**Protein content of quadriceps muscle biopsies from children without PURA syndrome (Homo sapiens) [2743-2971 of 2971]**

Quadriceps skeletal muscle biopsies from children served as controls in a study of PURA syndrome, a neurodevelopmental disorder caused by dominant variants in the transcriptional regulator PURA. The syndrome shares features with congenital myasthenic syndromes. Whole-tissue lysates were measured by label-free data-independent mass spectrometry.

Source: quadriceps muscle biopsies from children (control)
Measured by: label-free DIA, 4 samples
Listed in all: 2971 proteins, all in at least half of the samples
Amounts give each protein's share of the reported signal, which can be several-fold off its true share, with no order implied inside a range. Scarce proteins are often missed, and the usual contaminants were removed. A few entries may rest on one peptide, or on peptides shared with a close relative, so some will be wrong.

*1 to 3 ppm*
ARAP1 [Q96P48]
ARL1 [P40616]
CSK [P41240]
DERA [Q9Y315]
DHTKD1 [Q96HY7]
EIF2B4 [Q9UI10]
GMFB [P60983]
GNS [P15586]
HAX1 [O00165]
INPPL1 [O15357]
MAP1B [P46821]
NHERF2 [Q15599]
PCNP [Q8WW12]
RBM4 [Q9BWF3]
RPL3 [P39023]
SCFD2 [Q8WU76]
SNRNP200 [O75643]
UBR3 [Q6ZT12]

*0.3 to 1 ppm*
ABCC9 [O60706]
ACOT2 [P49753]
AGPAT5 [Q9NUQ2]
AIP [O00170]
AKR1B15 [C9JRZ8]
ALDH1A2 [O94788]
AMPD3 [Q01432]
ARL3 [P36405]
ARMC1 [Q9NVT9]
ASB4 [Q9Y574]
ATG5 [Q9H1Y0]
ATL3 [Q6DD88]
ATP13A1 [Q9HD20]
ATP5MC1/ATP5MC3/ATP5MC2 [P05496]
ATP6V0C [P27449]
ATXN2L [Q8WWM7]
AUP1 [Q9Y679]
BABAM1 [Q9NWV8]
BCKDHB [P21953]
BNIP3 [Q12983]
C2 [P06681]
C8A [P07357]
CCDC127 [Q96BQ5]
CCDC22 [O60826]
CCDC47 [Q96A33]
CCDC51 [Q96ER9]
CDH15 [P55291]
CHMP2B [Q9UQN3]
CHMP5 [Q9NZZ3]
CKAP5 [Q14008]
CLPX [O76031]
COX11 [Q9Y6N1]
CREB1/ATF1 [P16220]
CTPS1 [P17812]
DCUN1D1 [Q96GG9]
DNAJA1 [P31689]
DNASE1L1 [P49184]
DST [Q03001]
DYNLRB1 [Q9NP97]
EGLN1 [Q9GZT9]
EIF2B1 [Q14232]
EIF3H [O15372]
EIF4E3 [Q8N5X7]
ENY2 [Q9NPA8]
EPM2AIP1 [Q7L775]
ERO1A [Q96HE7]
EXOC4 [Q96A65]
EXOSC6 [Q5RKV6]
G6PD [P11413]
GBA1 [P04062]
GBF1 [Q92538]
GIMAP4 [Q9NUV9]
GMPS [P49915]
GPAT3 [Q53EU6]
HCFC1 [P51610]
HIF1AN [Q9NWT6]
HK2 [P52789]
HMBS [P08397]
HOMER3 [Q9NSC5]
IGFBP5 [P24593]
IGHV1-18 [A0A0C4DH31]
IGLV7-46/IGLV7-43 [A0A075B6I9]
IPO4 [Q8TEX9]
ITCH [Q96J02]
LAMTOR2 [Q9Y2Q5]
LBP [P18428]
LMAN2L [Q9H0V9]
LRRC14B [A6NHZ5]
LRRC40 [Q9H9A6]
LSM1 [O15116]
LSM14A [Q8ND56]
LSM8 [O95777]
LTF [P02788]
LYPLA2 [O95372]
MAGED2 [Q9UNF1]
MCMBP [Q9BTE3]
MFGE8 [Q08431]
MMAB [Q96EY8]
MRPL20 [Q9BYC9]
MRPL3 [P09001]
MRPL47 [Q9HD33]
MRPL48 [Q96GC5]
MRPS14 [O60783]
MRPS25 [P82663]
MRPS5 [P82675]
NASP [P49321]
NCAM1 [P13591]
NEDD4 [P46934]
NEU3 [Q9UQ49]
NFATC1 [O95644]
NIBAN2 [Q96TA1]
NIPSNAP1 [Q9BPW8]
NRBP1 [Q9UHY1]
NUP155 [O75694]
NUP160 [Q12769]
NUP205 [Q92621]
OAT [P04181]
OGA [O60502]
OXA1L [Q15070]
OXCT1 [P55809]
OXR1 [Q8N573]
PCID2 [Q5JVF3]
PDCD10 [Q9BUL8]
PMVK [Q15126]
POGLUT3 [Q7Z4H8]
POMGNT2 [Q8NAT1]
POR [P16435]
PSIP1 [O75475]
PSMB10 [P40306]
PXMP2 [Q9NR77]
PYCARD [Q9ULZ3]
RAE1 [P78406]
RDH11 [Q8TC12]
RETSAT [Q6NUM9]
RGN [Q15493]
SACM1L [Q9NTJ5]
SDC2 [P34741]
SEH1L [Q96EE3]
SEPTIN8 [Q92599]
SERPINA5 [P05154]
SMU1 [Q2TAY7]
SMYD3 [Q9H7B4]
SNRPC [P09234]
SQOR [Q9Y6N5]
SRA1 [Q9HD15]
SRP54 [P61011]
SRP68 [Q9UHB9]
SRPK3 [Q9UPE1]
SRRT [Q9BXP5]
STARD7 [Q9NQZ5]
SULT1A3/SULT1A4 [P0DMM9]
SUMF2 [Q8NBJ7]
SUPV3L1 [Q8IYB8]
SYNE1 [Q8NF91]
TBCD [Q9BTW9]
THYN1 [Q9P016]
TJP1 [Q07157]
TMCC1 [O94876]
TMEM201 [Q5SNT2]
TNC [P24821]
TOR3A [Q9H497]
TRMT112 [Q9UI30]
TXN2 [Q99757]
UBAP2L [Q14157]
UBXN6 [Q9BZV1]
UFSP2 [Q9NUQ7]
VAC14 [Q08AM6]
VPS18 [Q9P253]
VPS45 [Q9NRW7]
WASF2 [Q9Y6W5]
WDR37 [Q9Y2I8]
XPOT [O43592]
YARS2 [Q9Y2Z4]

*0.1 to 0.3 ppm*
ABHD5 [Q8WTS1]
AP3D1 [O14617]
ATRN [O75882]
BCAP29 [Q9UHQ4]
CSNK1D/CSNK1E [P48730]
DCAF11 [Q8TEB1]
DDX23 [Q9BUQ8]
DNAJC2 [Q99543]
EIF2AK2 [P19525]
ENAH [Q8N8S7]
FARP1 [Q9Y4F1]
FERMT3 [Q86UX7]
GBP1 [P32455]
GPNMB [Q14956]
H3-3A [P84243]
HIGD2A [Q9BW72]
JPT1 [Q9UK76]
KDELR1 [P24390]
KIF13B [Q9NQT8]
KIF1B [O60333]
MEF2A/MEF2C/MEF2D [Q02078]
MTOR [P42345]
MTURN [Q8N3F0]
NUP210 [Q8TEM1]
OAS3 [Q9Y6K5]
OSTF1 [Q92882]
PDCL3 [Q9H2J4]
PLCL2 [Q9UPR0]
PPP1CC [P36873]
PPP1R27 [Q86WC6]
PTGES3L [E9PB15]
RHCE/RHD [P18577]
RPS6KA4 [O75676]
RRS1 [Q15050]
S100A16 [Q96FQ6]
SCRN1 [Q12765]
SRRM1 [Q8IYB3]
STK38 [Q15208]
TAP2 [Q03519]
TIMM17B [O60830]
TM9SF2 [Q99805]
TNPO3 [Q9Y5L0]
UBE2B [P63146]
WASHC5 [Q12768]
YTHDF3 [Q7Z739]
ZW10 [O43264]

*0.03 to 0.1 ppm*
ACE [P12821]
CNOT1 [A5YKK6]
FUNDC1 [Q8IVP5]
NAA20 [P61599]
SMPD4 [Q9NXE4]
SRP72 [O76094]
TBCE [Q15813]
TMEM161A [Q9NX61]
UBQLN2 [Q9UHD9]
USP39 [Q53GS9]

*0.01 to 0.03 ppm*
RAB6C [Q9H0N0]
TRIM63 [Q969Q1]